Oryza sativa Os06g0219600 – Os06g0219600 protein

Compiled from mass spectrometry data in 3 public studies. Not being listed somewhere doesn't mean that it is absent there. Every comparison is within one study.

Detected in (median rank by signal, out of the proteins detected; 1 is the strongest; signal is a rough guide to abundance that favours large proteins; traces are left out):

- shoot	no. 2100 of 4300 (1 study)
- shoot (Oryza sativa with Rhizoctonia solani)	no. 2100 of 4300 (1 study)
- seedling	no. 2700 of 4200 (1 study)
- leaf	no. 3600 of 7500 (1 study)